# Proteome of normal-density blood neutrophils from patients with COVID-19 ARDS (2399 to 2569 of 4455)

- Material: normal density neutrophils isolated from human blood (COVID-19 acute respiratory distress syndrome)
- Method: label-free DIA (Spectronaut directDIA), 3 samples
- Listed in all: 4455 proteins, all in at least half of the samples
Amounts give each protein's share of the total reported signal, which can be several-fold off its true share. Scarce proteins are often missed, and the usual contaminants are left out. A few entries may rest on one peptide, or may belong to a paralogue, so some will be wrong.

2399. MICU1 (Calcium uptake protein 1, mitochondrial) [Q9BPX6]	6.2 ppm
2400. PSME3 (Proteasome activator complex subunit 3) [P61289]	6.2 ppm
2401. RIPK1 (Receptor-interacting serine/threonine-protein kinase 1) [Q13546]	6.2 ppm
2402. VPS33B (Vacuolar protein sorting-associated protein 33B) [Q9H267]	6.2 ppm
2403. UTRN (Utrophin) [P46939]	6.2 ppm
2404. RPS27A (Ubiquitin-ribosomal protein eS31 fusion protein) [P62979]	6.2 ppm
2405. NDUFB4 (NADH dehydrogenase [ubiquinone] 1 beta subcomplex subunit 4) [O95168]	6.2 ppm
2406. PBDC1 (Protein PBDC1) [Q9BVG4]	6.1 ppm
2407. VPS51 (Vacuolar protein sorting-associated protein 51 homolog) [Q9UID3]	6.1 ppm
2408. NRAS (GTPase NRas) [P01111]	6.1 ppm
2409. PDXDC1 (Pyridoxal-dependent decarboxylase domain-containing protein 1) [Q6P996]	6.1 ppm
2410. EIF3K (Eukaryotic translation initiation factor 3 subunit K) [Q9UBQ5]	6.1 ppm
2411. HECTD3 (E3 ubiquitin-protein ligase HECTD3) [Q5T447]	6.1 ppm
2412. CPSF1 (Cleavage and polyadenylation specificity factor subunit 1) [Q10570]	6.1 ppm
2413. CXCL2 (C-X-C motif chemokine 2) [P19875]	6.1 ppm
2414. CD58 (Lymphocyte function-associated antigen 3) [P19256]	6.1 ppm
2415. USP24 (Ubiquitin carboxyl-terminal hydrolase 24) [Q9UPU5]	6.1 ppm
2416. SEC61G (Protein transport protein Sec61 subunit gamma) [P60059]	6.1 ppm
2417. PPT1 (Palmitoyl-protein thioesterase 1) [P50897]	6.1 ppm
2418. TFG (Protein TFG) [Q92734]	6.1 ppm
2419. SNW1 (SNW domain-containing protein 1) [Q13573]	6 ppm
2420. TCEA1 (Transcription elongation factor A protein 1) [P23193]	6 ppm
2421. VPS26C (Vacuolar protein sorting-associated protein 26C) [O14972]	6 ppm
2422. SPPL2A (Signal peptide peptidase-like 2A) [Q8TCT8]	6 ppm
2423. SUPT6H (Transcription elongation factor SPT6) [Q7KZ85]	6 ppm
2424. GPSM3 (G-protein-signaling modulator 3) [Q9Y4H4]	6 ppm
2425. ACP3 (Prostatic acid phosphatase) [P15309]	6 ppm
2426. FRYL (Protein furry homolog-like) [O94915]	6 ppm
2427. EML3 (Echinoderm microtubule-associated protein-like 3) [Q32P44]	6 ppm
2428. KIAA0513 (Uncharacterized protein KIAA0513) [O60268]	6 ppm
2429. NME2P1 (Putative nucleoside diphosphate kinase) [O60361]	6 ppm
2430. IKZF1 (DNA-binding protein Ikaros) [Q13422]	5.9 ppm
2431. FGFR1OP2 (FGFR1 oncogene partner 2) [Q9NVK5]	5.9 ppm
2432. GLTP (Glycolipid transfer protein) [Q9NZD2]	5.9 ppm
2433. HMGN4 (High mobility group nucleosome-binding domain-containing protein 4) [O00479]	5.9 ppm
2434. STX5 (Syntaxin-5) [Q13190]	5.9 ppm
2435. NAA15 (N-alpha-acetyltransferase 15, NatA auxiliary subunit) [Q9BXJ9]	5.9 ppm
2436. DHX29 (ATP-dependent RNA helicase DHX29) [Q7Z478]	5.9 ppm
2437. JAML (Junctional adhesion molecule-like) [Q86YT9]	5.9 ppm
2438. FCGRT (IgG receptor FcRn large subunit p51) [P55899]	5.9 ppm
2439. SAR1B (Small COPII coat GTPase SAR1B) [Q9Y6B6]	5.9 ppm
2440. SSH3 (Protein phosphatase Slingshot homolog 3) [Q8TE77]	5.9 ppm
2441. CEACAM3 (Cell adhesion molecule CEACAM3) [P40198]	5.9 ppm
2442. RUSF1 (RUS family member 1) [Q96GQ5]	5.9 ppm
2443. PPP1R21 (Protein phosphatase 1 regulatory subunit 21) [Q6ZMI0]	5.9 ppm
2444. NDUFV2 (NADH dehydrogenase [ubiquinone] flavoprotein 2, mitochondrial) [P19404]	5.8 ppm
2445. LSM3 (U6 snRNA-associated Sm-like protein LSm3) [P62310]	5.8 ppm
2446. SPTLC2 (Serine palmitoyltransferase 2) [O15270]	5.8 ppm
2447. OSGEP (tRNA N6-adenosine threonylcarbamoyltransferase) [Q9NPF4]	5.8 ppm
2448. UQCR10 (Cytochrome b-c1 complex subunit 9) [Q9UDW1]	5.8 ppm
2449. ARFGAP2 (ADP-ribosylation factor GTPase-activating protein 2) [Q8N6H7]	5.8 ppm
2450. HTT (Huntingtin) [P42858]	5.8 ppm
2451. ERBIN (Erbin) [Q96RT1]	5.8 ppm
2452. CD2AP (CD2-associated protein) [Q9Y5K6]	5.8 ppm
2453. HIBCH (3-hydroxyisobutyryl-CoA hydrolase, mitochondrial) [Q6NVY1]	5.8 ppm
2454. LPCAT3 (Lysophospholipid acyltransferase 5) [Q6P1A2]	5.8 ppm
2455. PSMB6 (Proteasome subunit beta type-6) [P28072]	5.7 ppm
2456. RANBP3 (Ran-binding protein 3) [Q9H6Z4]	5.7 ppm
2457. MTMR14 (Phosphatidylinositol-3,5-bisphosphate 3-phosphatase MTMR14) [Q8NCE2]	5.7 ppm
2458. PIGK (GPI-anchor transamidase) [Q92643]	5.7 ppm
2459. PXK (PX domain-containing protein kinase-like protein) [Q7Z7A4]	5.7 ppm
2460. UCHL5 (Ubiquitin carboxyl-terminal hydrolase isozyme L5) [Q9Y5K5]	5.7 ppm
2461. SPNS1 (Protein spinster homolog 1) [Q9H2V7]	5.7 ppm
2462. SHOC2 (Leucine-rich repeat protein SHOC-2) [Q9UQ13]	5.7 ppm
2463. SERPINB2 (Plasminogen activator inhibitor 2) [P05120]	5.7 ppm
2464. CSTF2T (Cleavage stimulation factor subunit 2 tau variant) [Q9H0L4]	5.7 ppm
2465. SLC17A5 (Sialin) [Q9NRA2]	5.6 ppm
2466. MCM4 (DNA replication licensing factor MCM4) [P33991]	5.6 ppm
2467. ATP5F1E/ATP5F1EP2 (ATP synthase F(1) complex subunit epsilon, mitochondrial) [P56381]	5.6 ppm
2468. GSK3A (Glycogen synthase kinase-3 alpha) [P49840]	5.6 ppm
2469. PLEKHA2 (Pleckstrin homology domain-containing family A member 2) [Q9HB19]	5.6 ppm
2470. SNRPC (U1 small nuclear ribonucleoprotein C) [P09234]	5.6 ppm
2471. HEATR5B (HEAT repeat-containing protein 5B) [Q9P2D3]	5.6 ppm
2472. ACSS2 (Acetyl-coenzyme A synthetase, cytoplasmic) [Q9NR19]	5.6 ppm
2473. TRAPPC11 (Trafficking protein particle complex subunit 11) [Q7Z392]	5.6 ppm
2474. CD300LF (CMRF35-like molecule 1) [Q8TDQ1]	5.6 ppm
2475. MT-ATP6 (ATP synthase F(0) complex subunit a) [P00846]	5.6 ppm
2476. CD53 (Leukocyte surface antigen CD53) [P19397]	5.6 ppm
2477. NUP85 (Nuclear pore complex protein Nup85) [Q9BW27]	5.5 ppm
2478. CTDSP1 (Carboxy-terminal domain RNA polymerase II polypeptide A small phosphatase 1) [Q9GZU7]	5.5 ppm
2479. ZNF22 (Zinc finger protein 22) [P17026]	5.5 ppm
2480. DYNLT1 (Dynein light chain Tctex-type 1) [P63172]	5.5 ppm
2481. BOLA2 (BolA-like protein 2) [Q9H3K6]	5.5 ppm
2482. VPS8 (Vacuolar protein sorting-associated protein 8 homolog) [Q8N3P4]	5.5 ppm
2483. UQCRH (Cytochrome b-c1 complex subunit 6, mitochondrial) [P07919]	5.5 ppm
2484. HDAC2 (Histone deacetylase 2) [Q92769]	5.5 ppm
2485. F11R (Junctional adhesion molecule A) [Q9Y624]	5.5 ppm
2486. CYB5R4 (Cytochrome b5 reductase 4) [Q7L1T6]	5.5 ppm
2487. BABAM2 (BRISC and BRCA1-A complex member 2) [Q9NXR7]	5.5 ppm
2488. GHDC (GH3 domain-containing protein) [Q8N2G8]	5.5 ppm
2489. PDPK1 (3-phosphoinositide-dependent protein kinase 1) [O15530]	5.5 ppm
2490. PPM1G (Protein phosphatase 1G) [O15355]	5.5 ppm
2491. CLEC4E (C-type lectin domain family 4 member E) [Q9ULY5]	5.5 ppm
2492. TRAPPC6B (Trafficking protein particle complex subunit 6B) [Q86SZ2]	5.5 ppm
2493. NAXE (NAD(P)H-hydrate epimerase) [Q8NCW5]	5.5 ppm
2494. MAP3K2 (Mitogen-activated protein kinase kinase kinase 2) [Q9Y2U5]	5.5 ppm
2495. PFKM (ATP-dependent 6-phosphofructokinase, muscle type) [P08237]	5.4 ppm
2496. NCF1C (Putative neutrophil cytosol factor 1C) [A8MVU1]	5.4 ppm, found in 2 of 3
2497. RABIF (Guanine nucleotide exchange factor MSS4) [P47224]	5.4 ppm
2498. TMED8 (Protein TMED8) [Q6PL24]	5.4 ppm
2499. PRPF31 (U4/U6 small nuclear ribonucleoprotein Prp31) [Q8WWY3]	5.4 ppm
2500. TRAPPC8 (Trafficking protein particle complex subunit 8) [Q9Y2L5]	5.4 ppm
2501. DENND10 (DENN domain-containing protein 10) [Q8TCE6]	5.4 ppm
2502. RBCK1 (RanBP-type and C3HC4-type zinc finger-containing protein 1) [Q9BYM8]	5.4 ppm
2503. IDUA (Alpha-L-iduronidase) [P35475]	5.4 ppm
2504. BUD31 (Protein BUD31 homolog) [P41223]	5.4 ppm
2505. ENTPD1 (Ectonucleoside triphosphate diphosphohydrolase 1) [P49961]	5.4 ppm
2506. APP (Amyloid-beta precursor protein) [P05067]	5.4 ppm
2507. NCK1 (SH2/SH3 adapter protein NCK1) [P16333]	5.4 ppm
2508. CARS2 (Probable cysteine--tRNA ligase, mitochondrial) [Q9HA77]	5.3 ppm
2509. PATL1 (Protein PAT1 homolog 1) [Q86TB9]	5.3 ppm
2510. YTHDF3 (YTH domain-containing family protein 3) [Q7Z739]	5.3 ppm
2511. TBL1XR1 (F-box-like/WD repeat-containing protein TBL1XR1) [Q9BZK7]	5.3 ppm
2512. ALG5 (Dolichyl-phosphate beta-glucosyltransferase) [Q9Y673]	5.3 ppm
2513. DRAP1 (Dr1-associated corepressor) [Q14919]	5.3 ppm
2514. FAF1 (FAS-associated factor 1) [Q9UNN5]	5.3 ppm
2515. NDUFA10 (NADH dehydrogenase [ubiquinone] 1 alpha subcomplex subunit 10, mitochondrial) [O95299]	5.3 ppm
2516. PNKP (Bifunctional polynucleotide phosphatase/kinase) [Q96T60]	5.3 ppm
2517. PURB (Transcriptional regulator protein Pur-beta) [Q96QR8]	5.3 ppm
2518. NFYC (Nuclear transcription factor Y subunit gamma) [Q13952]	5.3 ppm
2519. SCYL2 (SCY1-like protein 2) [Q6P3W7]	5.3 ppm
2520. UVRAG (UV radiation resistance-associated gene protein) [Q9P2Y5]	5.2 ppm
2521. TLE3 (Transducin-like enhancer protein 3) [Q04726]	5.2 ppm
2522. ATP8B4 (Probable phospholipid-transporting ATPase IM) [Q8TF62]	5.2 ppm
2523. VBP1 (Prefoldin subunit 3) [P61758]	5.2 ppm
2524. ASH2L (Set1/Ash2 histone methyltransferase complex subunit ASH2) [Q9UBL3]	5.2 ppm
2525. OXR1 (Oxidation resistance protein 1) [Q8N573]	5.2 ppm
2526. COMMD9 (COMM domain-containing protein 9) [Q9P000]	5.2 ppm
2527. RPL37A (Large ribosomal subunit protein eL43) [P61513]	5.2 ppm
2528. PITPNA (Phosphatidylinositol transfer protein alpha isoform) [Q00169]	5.2 ppm
2529. LRRFIP2 (Leucine-rich repeat flightless-interacting protein 2) [Q9Y608]	5.2 ppm
2530. NUDCD2 (NudC domain-containing protein 2) [Q8WVJ2]	5.2 ppm
2531. LARP1 (La-related protein 1) [Q6PKG0]	5.2 ppm
2532. CUTC (Copper homeostasis protein cutC homolog) [Q9NTM9]	5.2 ppm
2533. LCLAT1 (Lysocardiolipin acyltransferase 1) [Q6UWP7]	5.2 ppm
2534. ZRANB2 (Zinc finger Ran-binding domain-containing protein 2) [O95218]	5.2 ppm
2535. STK17B (Serine/threonine-protein kinase 17B) [O94768]	5.2 ppm
2536. ACSS1 (Acetyl-coenzyme A synthetase 2-like, mitochondrial) [Q9NUB1]	5.2 ppm
2537. CALU (Calumenin) [O43852]	5.2 ppm
2538. RNASEH2C (Ribonuclease H2 subunit C) [Q8TDP1]	5.2 ppm
2539. NDUFS8 (NADH dehydrogenase [ubiquinone] iron-sulfur protein 8, mitochondrial) [O00217]	5.1 ppm
2540. TRAPPC1 (Trafficking protein particle complex subunit 1) [Q9Y5R8]	5.1 ppm
2541. UBE2L6 (Ubiquitin/ISG15-conjugating enzyme E2 L6) [O14933]	5.1 ppm
2542. STK38L (Serine/threonine-protein kinase 38-like) [Q9Y2H1]	5.1 ppm
2543. NDRG3 (Protein NDRG3) [Q9UGV2]	5.1 ppm
2544. NDUFS5 (NADH dehydrogenase [ubiquinone] iron-sulfur protein 5) [O43920]	5.1 ppm
2545. ITM2B (Integral membrane protein 2B) [Q9Y287]	5.1 ppm
2546. NXF1 (Nuclear RNA export factor 1) [Q9UBU9]	5.1 ppm
2547. SMDT1 (Essential MCU regulator, mitochondrial) [Q9H4I9]	5.1 ppm
2548. NDUFA12 (NADH dehydrogenase [ubiquinone] 1 alpha subcomplex subunit 12) [Q9UI09]	5.1 ppm
2549. VAPB (Vesicle-associated membrane protein-associated protein B/C) [O95292]	5.1 ppm
2550. PGM2L1 (Glucose 1,6-bisphosphate synthase) [Q6PCE3]	5.1 ppm
2551. ZFPL1 (Zinc finger protein-like 1) [O95159]	5.1 ppm
2552. IFI44L (Interferon-induced protein 44-like) [Q53G44]	5.1 ppm, found in 2 of 3
2553. CHMP4A (Charged multivesicular body protein 4a) [Q9BY43]	5.1 ppm
2554. UBXN1 (UBX domain-containing protein 1) [Q04323]	5.1 ppm
2555. HPGD (15-hydroxyprostaglandin dehydrogenase [NAD(+)]) [P15428]	5.1 ppm
2556. APOA1 (Apolipoprotein A-I) [P02647]	5 ppm
2557. CD101 (Immunoglobulin superfamily member 2) [Q93033]	5 ppm
2558. TFEB (Transcription factor EB) [P19484]	5 ppm
2559. SIN3A (Paired amphipathic helix protein Sin3a) [Q96ST3]	5 ppm
2560. C1orf162 (Transmembrane protein C1orf162) [Q8NEQ5]	5 ppm
2561. TP53RK (EKC/KEOPS complex subunit TP53RK) [Q96S44]	5 ppm
2562. SCPEP1 (Retinoid-inducible serine carboxypeptidase) [Q9HB40]	5 ppm
2563. PCBD1 (Pterin-4-alpha-carbinolamine dehydratase) [P61457]	5 ppm
2564. ZBP1 (Z-DNA-binding protein 1) [Q9H171]	5 ppm
2565. ALG2 (Alpha-1,3/1,6-mannosyltransferase ALG2) [Q9H553]	5 ppm
2566. PIK3CG (Phosphatidylinositol 4,5-bisphosphate 3-kinase catalytic subunit gamma isoform) [P48736]	5 ppm
2567. P2RX1 (P2X purinoceptor 1) [P51575]	5 ppm
2568. MSRB3 (Methionine-R-sulfoxide reductase B3) [Q8IXL7]	5 ppm
2569. LETM1 (Mitochondrial proton/calcium exchanger protein) [O95202]	5 ppm